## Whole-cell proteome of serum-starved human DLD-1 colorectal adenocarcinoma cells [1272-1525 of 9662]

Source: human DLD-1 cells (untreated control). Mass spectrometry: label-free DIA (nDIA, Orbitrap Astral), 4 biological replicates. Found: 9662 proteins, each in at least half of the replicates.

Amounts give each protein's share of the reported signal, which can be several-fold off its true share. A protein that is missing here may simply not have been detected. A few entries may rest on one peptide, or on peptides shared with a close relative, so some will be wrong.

Dynactin subunit 2 (DCTN2) [Q13561]: 130 ppm; Transmembrane protein 33 (TMEM33) [P57088]: 130 ppm; Arfaptin-1 (ARFIP1) [P53367]: 130 ppm; Exosome RNA helicase MTR4 (MTREX) [P42285]: 130 ppm; Protein LSM12 (LSM12) [Q3MHD2]: 130 ppm; Cytochrome c oxidase subunit NDUFA4 (NDUFA4) [O00483]: 130 ppm; Dynein light chain roadblock-type 1 (DYNLRB1) [Q9NP97]: 130 ppm; 5-hydroxymethyl-dUMP N-hydrolase (DNPH1) [O43598]: 130 ppm; Saccharopine dehydrogenase-like oxidoreductase (SCCPDH) [Q8NBX0]: 130 ppm; Sequestosome-1 (SQSTM1) [Q13501]: 130 ppm; Nucleoprotein TPR (TPR) [P12270]: 130 ppm.
Serine/arginine repetitive matrix protein 1 (SRRM1) [Q8IYB3]: 130 ppm; Uncharacterized protein C11orf97 (C11orf97) [A0A1B0GVM6]: 130 ppm; Ras-related protein Rab-25 (RAB25) [P57735]: 130 ppm; Dipeptidyl peptidase 3 (DPP3) [Q9NY33]: 130 ppm; Zinc phosphodiesterase ELAC protein 2 (ELAC2) [Q9BQ52]: 130 ppm; Putative cytochrome b-c1 complex subunit Rieske-like protein 1 (UQCRFS1P1) [P0C7P4]: 130 ppm; Large neutral amino acids transporter small subunit 1 (SLC7A5) [Q01650]: 130 ppm; Small glutamine-rich tetratricopeptide repeat-containing protein alpha (SGTA) [O43765]: 130 ppm; Delta(3,5)-Delta(2,4)-dienoyl-CoA isomerase, mitochondrial (ECH1) [Q13011]: 130 ppm; Nuclear pore complex protein Nup155 (NUP155) [O75694]: 130 ppm; RANBP2-like and GRIP domain-containing protein 8 (RGPD8) [O14715]: 130 ppm.
Nuclear pore complex protein Nup50 (NUP50) [Q9UKX7]: 130 ppm; DBIRD complex subunit ZNF326 (ZNF326) [Q5BKZ1]: 130 ppm; NAD(P)H-hydrate epimerase (NAXE) [Q8NCW5]: 130 ppm; G-rich sequence factor 1 (GRSF1) [Q12849]: 130 ppm; Cyclic AMP-dependent transcription factor ATF-1 (ATF1) [P18846]: 130 ppm; Cleavage stimulation factor subunit 2 tau variant (CSTF2T) [Q9H0L4]: 130 ppm; Translation machinery-associated protein 7B (TMA7B) [A0A024R1R8]: 130 ppm; Cystatin-F (CST7) [O76096]: 130 ppm; cAMP-dependent protein kinase type II-alpha regulatory subunit (PRKAR2A) [P13861]: 130 ppm; Host cell factor 1 (HCFC1) [P51610]: 130 ppm; Secretory carrier-associated membrane protein 3 (SCAMP3) [O14828]: 130 ppm.
Sorbitol dehydrogenase (SORD) [Q00796]: 130 ppm; Alpha-adducin (ADD1) [P35611]: 130 ppm; Bifunctional 3'-phosphoadenosine 5'-phosphosulfate synthase 1 (PAPSS1) [O43252]: 130 ppm; Transcription factor BTF3 homolog 4 (BTF3L4) [Q96K17]: 130 ppm; Signal peptidase complex subunit 2 (SPCS2) [Q15005]: 130 ppm; Replication factor C subunit 2 (RFC2) [P35250]: 130 ppm; Ribosome biogenesis protein BOP1 (BOP1) [Q14137]: 130 ppm; Nucleolysin TIAR (TIAL1) [Q01085]: 130 ppm; Plakophilin-2 (PKP2) [Q99959]: 130 ppm; Crk-like protein (CRKL) [P46109]: 130 ppm; Ubiquitin-like modifier-activating enzyme 6 (UBA6) [A0AVT1]: 130 ppm.
Protein unc-45 homolog A (UNC45A) [Q9H3U1]: 130 ppm; Ribosome-binding protein 1 (RRBP1) [Q9P2E9]: 130 ppm; Anamorsin (CIAPIN1) [Q6FI81]: 130 ppm; Guanine deaminase (GDA) [Q9Y2T3]: 130 ppm; Double-stranded RNA-binding protein Staufen homolog 1 (STAU1) [O95793]: 120 ppm; Sorting nexin-3 (SNX3) [O60493]: 120 ppm; Mitochondrial proton/calcium exchanger protein (LETM1) [O95202]: 120 ppm; Enolase-phosphatase E1 (ENOPH1) [Q9UHY7]: 120 ppm; Anterior gradient protein 3 (AGR3) [Q8TD06]: 120 ppm; Constitutive coactivator of PPAR-gamma-like protein 1 (FAM120A) [Q9NZB2]: 120 ppm; Exportin-5 (XPO5) [Q9HAV4]: 120 ppm.
Ribosome biogenesis regulatory protein homolog (RRS1) [Q15050]: 120 ppm; Replication factor C subunit 5 (RFC5) [P40937]: 120 ppm; ATPase family AAA domain-containing protein 2B (ATAD2B) [Q9ULI0]: 120 ppm; Serine/threonine-protein kinase Nek9 (NEK9) [Q8TD19]: 120 ppm; E3 ubiquitin-protein ligase UBR4 (UBR4) [Q5T4S7]: 120 ppm; Integrin alpha-E (ITGAE) [P38570]: 120 ppm; Apoptotic chromatin condensation inducer in the nucleus (ACIN1) [Q9UKV3]: 120 ppm; F-box only protein 10 (FBXO10) [Q9UK96]: 120 ppm; Lon protease homolog, mitochondrial (LONP1) [P36776]: 120 ppm; Exosome complex exonuclease RRP44 (DIS3) [Q9Y2L1]: 120 ppm; pre-rRNA 2'-O-ribose RNA methyltransferase FTSJ3 (FTSJ3) [Q8IY81]: 120 ppm.
Serpin B6 (SERPINB6) [P35237]: 120 ppm; ADP-ribosylation factor-like protein 8A (ARL8A) [Q96BM9]: 120 ppm; Damage-control phosphatase ARMT1 (ARMT1) [Q9H993]: 120 ppm; Probable glutathione peroxidase 8 (GPX8) [Q8TED1]: 120 ppm; Protein kinase C and casein kinase substrate in neurons protein 2 (PACSIN2) [Q9UNF0]: 120 ppm; Multifunctional procollagen lysine hydroxylase and glycosyltransferase LH3 (PLOD3) [O60568]: 120 ppm; DNA-directed RNA polymerases I and III subunit RPAC1 (POLR1C) [O15160]: 120 ppm; Cleavage and polyadenylation specificity factor subunit 3 (CPSF3) [Q9UKF6]: 120 ppm; Protein MEMO1 (MEMO1) [Q9Y316]: 120 ppm; Dehydrogenase/reductase SDR family member 7 (DHRS7) [Q9Y394]: 120 ppm; Casein kinase II subunit beta (CSNK2B) [P67870]: 120 ppm.
Amidophosphoribosyltransferase (PPAT) [Q06203]: 120 ppm; 5'-nucleotidase (NT5E) [P21589]: 120 ppm; Polyglutamine-binding protein 1 (PQBP1) [O60828]: 120 ppm; AP-2 complex subunit sigma (AP2S1) [P53680]: 120 ppm; Isochorismatase domain-containing protein 1 (ISOC1) [Q96CN7]: 120 ppm; Peptidyl-prolyl cis-trans isomerase FKBP9 (FKBP9) [O95302]: 120 ppm; Intraflagellar transport protein 25 homolog (IFT25) [Q9Y547]: 120 ppm; tRNA methyltransferase 10 homolog C (TRMT10C) [Q7L0Y3]: 120 ppm; CD99 antigen (CD99) [P14209]: 120 ppm; ATP-dependent clpX-like chaperone, mitochondrial (CLPX) [O76031]: 120 ppm; Astrocytic phosphoprotein PEA-15 (PEA15) [Q15121]: 120 ppm.
3-mercaptopyruvate sulfurtransferase (MPST) [P25325]: 120 ppm; Secernin-1 (SCRN1) [Q12765]: 120 ppm; Thymidylate synthase (TYMS) [P04818]: 120 ppm; SUMO-activating enzyme subunit 2 (UBA2) [Q9UBT2]: 120 ppm; Reticulon-3 (RTN3) [O95197]: 120 ppm; Hexokinase-2 (HK2) [P52789]: 120 ppm; E3 UFM1-protein ligase 1 (UFL1) [O94874]: 120 ppm; E3 ubiquitin-protein ligase HUWE1 (HUWE1) [Q7Z6Z7]: 120 ppm; Protein cholesin (CHLSN) [Q9BRJ6]: 120 ppm; Ubiquitin recognition factor in ER-associated degradation protein 1 (UFD1) [Q92890]: 120 ppm; Cell division cycle 5-like protein (CDC5L) [Q99459]: 120 ppm.
Rho-related GTP-binding protein RhoG (RHOG) [P84095]: 120 ppm; Sorting nexin-2 (SNX2) [O60749]: 120 ppm; Neurolysin, mitochondrial (NLN) [Q9BYT8]: 120 ppm; BOS complex subunit NOMO2 (NOMO2) [Q5JPE7]: 120 ppm; ATP synthase peripheral stalk subunit F6, mitochondrial (ATP5PF) [P18859]: 120 ppm; Multiple coagulation factor deficiency protein 2 (MCFD2) [Q8NI22]: 120 ppm; Septin-10 (SEPTIN10) [Q9P0V9]: 120 ppm; Tetratricopeptide repeat protein 21A (TTC21A) [Q8NDW8]: 120 ppm; Splicing factor 3B subunit 6 (SF3B6) [Q9Y3B4]: 120 ppm; ATP-dependent Clp protease proteolytic subunit, mitochondrial (CLPP) [Q16740]: 120 ppm; Dolichyl-diphosphooligosaccharide--protein glycosyltransferase subunit KCP2 (KRTCAP2) [Q8N6L1]: 120 ppm.
L-aminoadipate-semialdehyde dehydrogenase-phosphopantetheinyl transferase (AASDHPPT) [Q9NRN7]: 120 ppm; Integrin alpha-6 (ITGA6) [P23229]: 120 ppm; Nuclear pore complex protein Nup205 (NUP205) [Q92621]: 120 ppm; Lymphokine-activated killer T-cell-originated protein kinase (PBK) [Q96KB5]: 120 ppm; Lysosome membrane protein 2 (SCARB2) [Q14108]: 120 ppm; Oligoribonuclease, mitochondrial (REXO2) [Q9Y3B8]: 120 ppm; NEDD4-binding protein 1 (N4BP1) [O75113]: 120 ppm; Signal recognition particle subunit SRP68 (SRP68) [Q9UHB9]: 120 ppm; Far upstream element-binding protein 3 (FUBP3) [Q96I24]: 120 ppm; Medium-chain specific acyl-CoA dehydrogenase, mitochondrial (ACADM) [P11310]: 120 ppm; Guanine nucleotide-binding protein-like 1 (GNL1) [P36915]: 120 ppm.
Glycerol-3-phosphate dehydrogenase, mitochondrial (GPD2) [P43304]: 120 ppm; Tight junction protein 1 (TJP1) [Q07157]: 120 ppm; NEDD8-activating enzyme E1 regulatory subunit (NAE1) [Q13564]: 120 ppm; Procollagen-lysine,2-oxoglutarate 5-dioxygenase 2 (PLOD2) [O00469]: 120 ppm; Protein NDRG3 (NDRG3) [Q9UGV2]: 120 ppm; Glycerol-3-phosphate phosphatase (PGP) [A6NDG6]: 120 ppm; Nicastrin (NCSTN) [Q92542]: 120 ppm; Pre-rRNA-processing protein TSR1 homolog (TSR1) [Q2NL82]: 120 ppm; Inosine triphosphate pyrophosphatase (ITPA) [Q9BY32]: 120 ppm; Probable ATP-dependent RNA helicase DDX46 (DDX46) [Q7L014]: 120 ppm; Forkhead box protein N2 (FOXN2) [P32314]: 120 ppm.
AP-3 complex subunit delta-1 (AP3D1) [O14617]: 120 ppm; DNA topoisomerase 2-beta (TOP2B) [Q02880]: 120 ppm; PHD finger-like domain-containing protein 5A (PHF5A) [Q7RTV0]: 120 ppm; Large ribosomal subunit protein mL41 (MRPL41) [Q8IXM3]: 120 ppm; Costars family protein ABRACL (ABRACL) [Q9P1F3]: 110 ppm; Dihydrolipoyllysine-residue acetyltransferase component of pyruvate dehydrogenase complex, mitochondrial (DLAT) [P10515]: 110 ppm; Protein CutA (CUTA) [O60888]: 110 ppm; Actin-like protein 6A (ACTL6A) [O96019]: 110 ppm; Utp12 domain-containing protein (LOC102724159) [A0A0B4J2E5]: 110 ppm; Hsp70-binding protein 1 (HSPBP1) [Q9NZL4]: 110 ppm; Prefoldin subunit 3 (VBP1) [P61758]: 110 ppm.
Growth factor receptor-bound protein 2 (GRB2) [P62993]: 110 ppm; Neutral cholesterol ester hydrolase 1 (NCEH1) [Q6PIU2]: 110 ppm; Ras-related protein Rab-6A (RAB6A) [P20340]: 110 ppm; Cleavage and polyadenylation specificity factor subunit 7 (CPSF7) [Q8N684]: 110 ppm; NADH-ubiquinone oxidoreductase 75 kDa subunit, mitochondrial (NDUFS1) [P28331]: 110 ppm; Protein phosphatase 1 regulatory subunit 12A (PPP1R12A) [O14974]: 110 ppm; Protein phosphatase 1G (PPM1G) [O15355]: 110 ppm; Importin subunit alpha-4 (KPNA3) [O00505]: 110 ppm; BAG family molecular chaperone regulator 3 (BAG3) [O95817]: 110 ppm; Coatomer subunit gamma-1 (COPG1) [Q9Y678]: 110 ppm; Metastasis-associated protein MTA2 (MTA2) [O94776]: 110 ppm.
E3 ubiquitin-protein ligase CHIP (STUB1) [Q9UNE7]: 110 ppm; Signal transducer and activator of transcription 3 (STAT3) [P40763]: 110 ppm; Heat shock 70 kDa protein 4L (HSPA4L) [O95757]: 110 ppm; Helicase MOV-10 (MOV10) [Q9HCE1]: 110 ppm; Probable ATP-dependent RNA helicase DDX23 (DDX23) [Q9BUQ8]: 110 ppm; CDGSH iron-sulfur domain-containing protein 2 (CISD2) [Q8N5K1]: 110 ppm; Homeobox protein SIX5 (SIX5) [Q8N196]: 110 ppm; Large ribosomal subunit protein uL22m (MRPL22) [Q9NWU5]: 110 ppm; Cyclin-dependent kinase 2 (CDK2) [P24941]: 110 ppm; Glycogen phosphorylase, brain form (PYGB) [P11216]: 110 ppm; Methylosome subunit pICln (CLNS1A) [P54105]: 110 ppm.
Aspartyl/asparaginyl beta-hydroxylase (ASPH) [Q12797]: 110 ppm; Transmembrane emp24 domain-containing protein 2 (TMED2) [Q15363]: 110 ppm; Small nuclear ribonucleoprotein F (SNRPF) [P62306]: 110 ppm; Integrin alpha-2 (ITGA2) [P17301]: 110 ppm; Peroxisomal acyl-coenzyme A oxidase 1 (ACOX1) [Q15067]: 110 ppm; UDP-glucose:glycoprotein glucosyltransferase 1 (UGGT1) [Q9NYU2]: 110 ppm; m7GpppX diphosphatase (DCPS) [Q96C86]: 110 ppm; UBX domain-containing protein 1 (UBXN1) [Q04323]: 110 ppm; Ubiquilin-1 (UBQLN1) [Q9UMX0]: 110 ppm; Ubiquitin carboxyl-terminal hydrolase isozyme L5 (UCHL5) [Q9Y5K5]: 110 ppm; Junctional adhesion molecule A (F11R) [Q9Y624]: 110 ppm.
Protein NipSnap homolog 2 (NIPSNAP2) [O75323]: 110 ppm; Kinectin (KTN1) [Q86UP2]: 110 ppm; BAR/IMD domain-containing adapter protein 2 (BAIAP2) [Q9UQB8]: 110 ppm; CD2-associated protein (CD2AP) [Q9Y5K6]: 110 ppm; Sulfide:quinone oxidoreductase, mitochondrial (SQOR) [Q9Y6N5]: 110 ppm; Annexin A7 (ANXA7) [P20073]: 110 ppm; Membrane-bound acylglycerophosphatidylinositol O-acyltransferase MBOAT7 (MBOAT7) [Q96N66]: 110 ppm; General transcription factor IIF subunit 2 (GTF2F2) [P13984]: 110 ppm; Sodium bicarbonate cotransporter 3 (SLC4A7) [Q9Y6M7]: 110 ppm; Ubiquilin-4 (UBQLN4) [Q9NRR5]: 110 ppm; Protein HTATIP2 (HTATIP2) [Q9BUP3]: 110 ppm.
Glutathione synthetase (GSS) [P48637]: 110 ppm; Cytoskeleton-associated protein 5 (CKAP5) [Q14008]: 110 ppm; Omega-amidase NIT2 (NIT2) [Q9NQR4]: 110 ppm; Lanosterol synthase (LSS) [P48449]: 110 ppm; Regulation of nuclear pre-mRNA domain-containing protein 1B (RPRD1B) [Q9NQG5]: 110 ppm; Thimet oligopeptidase (THOP1) [P52888]: 110 ppm; Nicotinate phosphoribosyltransferase (NAPRT) [Q6XQN6]: 110 ppm; Methanethiol oxidase (SELENBP1) [Q13228]: 110 ppm; SEC23-interacting protein (SEC23IP) [Q9Y6Y8]: 110 ppm; Gasdermin-D (GSDMD) [P57764]: 110 ppm; Vacuolar protein sorting-associated protein VTA1 homolog (VTA1) [Q9NP79]: 110 ppm.
Serine/threonine-protein phosphatase 2A 56 kDa regulatory subunit gamma isoform (PPP2R5C) [Q13362]: 110 ppm; Putative protein-lysine deacylase ABHD14B (ABHD14B) [Q96IU4]: 110 ppm; Ragulator complex protein LAMTOR1 (LAMTOR1) [Q6IAA8]: 110 ppm; CCR4-NOT transcription complex subunit 1 (CNOT1) [A5YKK6]: 110 ppm; MICOS complex subunit MIC19 (CHCHD3) [Q9NX63]: 110 ppm; Aurora kinase C (AURKC) [Q9UQB9]: 110 ppm; Protein MAK16 homolog (MAK16) [Q9BXY0]: 110 ppm; Cytochrome b-c1 complex subunit 7 (UQCRB) [P14927]: 110 ppm; Heme oxygenase 2 (HMOX2) [P30519]: 110 ppm; BRCA2 and CDKN1A-interacting protein (BCCIP) [Q9P287]: 110 ppm; Replication protein A 32 kDa subunit (RPA2) [P15927]: 110 ppm.
Rap1 GTPase-GDP dissociation stimulator 1 (RAP1GDS1) [P52306]: 110 ppm; Lanosterol 14-alpha demethylase (CYP51A1) [Q16850]: 110 ppm; Polypyrimidine tract-binding protein 2 (PTBP2) [Q9UKA9]: 110 ppm; Replication factor C subunit 4 (RFC4) [P35249]: 110 ppm; Mitochondrial-processing peptidase subunit alpha (PMPCA) [Q10713]: 110 ppm; SNW domain-containing protein 1 (SNW1) [Q13573]: 110 ppm; ER membrane protein complex subunit 1 (EMC1) [Q8N766]: 110 ppm; RNA-binding protein 3 (RBM3) [P98179]: 110 ppm; Ribosome biogenesis protein WDR12 (WDR12) [Q9GZL7]: 110 ppm; Transmembrane 9 superfamily member 3 (TM9SF3) [Q9HD45]: 110 ppm; THO complex subunit 2 (THOC2) [Q8NI27]: 110 ppm.
Glia maturation factor beta (GMFB) [P60983]: 110 ppm; Cysteine and histidine-rich domain-containing protein 1 (CHORDC1) [Q9UHD1]: 110 ppm; DNA fragmentation factor subunit alpha (DFFA) [O00273]: 110 ppm; Nck-associated protein 1 (NCKAP1) [Q9Y2A7]: 110 ppm; Cleavage stimulation factor subunit 2 (CSTF2) [P33240]: 110 ppm; NADH dehydrogenase [ubiquinone] 1 alpha subcomplex subunit 13 (NDUFA13) [Q9P0J0]: 110 ppm; Retinol dehydrogenase 11 (RDH11) [Q8TC12]: 110 ppm; Serine/threonine-protein kinase 26 (STK26) [Q9P289]: 110 ppm; CD63 antigen (CD63) [P08962]: 110 ppm; Protein FAM98A (FAM98A) [Q8NCA5]: 110 ppm; DNA (cytosine-5)-methyltransferase 1 (DNMT1) [P26358]: 110 ppm.
Transmembrane 9 superfamily member 2 (TM9SF2) [Q99805]: 110 ppm; Heme-binding protein 2 (HEBP2) [Q9Y5Z4]: 110 ppm; 2',5'-phosphodiesterase 12 (PDE12) [Q6L8Q7]: 110 ppm; Bystin (BYSL) [Q13895]: 110 ppm; THO complex subunit 6 (THOC6) [Q86W42]: 110 ppm; Prenylcysteine oxidase 1 (PCYOX1) [Q9UHG3]: 110 ppm; Large ribosomal subunit protein eL42 (RPL36A) [P83881]: 110 ppm; Ribosomal RNA small subunit methyltransferase NEP1 (EMG1) [Q92979]: 110 ppm; PAT complex subunit CCDC47 (CCDC47) [Q96A33]: 110 ppm; Histone deacetylase 2 (HDAC2) [Q92769]: 110 ppm; Peptidyl-prolyl cis-trans isomerase FKBP2 (FKBP2) [P26885]: 110 ppm.
Glucosamine-6-phosphate deaminase 1 (GNPDA1) [P46926]: 110 ppm; 182 kDa tankyrase-1-binding protein (TNKS1BP1) [Q9C0C2]: 110 ppm; Protein disulfide-isomerase TMX3 (TMX3) [Q96JJ7]: 110 ppm; BolA-like protein 2 (BOLA2) [Q9H3K6]: 110 ppm; Glycolipid transfer protein (GLTP) [Q9NZD2]: 110 ppm; Enhancer of mRNA-decapping protein 4 (EDC4) [Q6P2E9]: 100 ppm; 3'(2'),5'-bisphosphate nucleotidase 1 (BPNT1) [O95861]: 100 ppm; Large ribosomal subunit protein bL19m (MRPL19) [P49406]: 100 ppm; Selenide, water dikinase 1 (SEPHS1) [P49903]: 100 ppm; Elongation factor G, mitochondrial (GFM1) [Q96RP9]: 100 ppm; V-type proton ATPase subunit B, kidney isoform (ATP6V1B1) [P15313]: 100 ppm.
mRNA export factor RAE1 (RAE1) [P78406]: 100 ppm.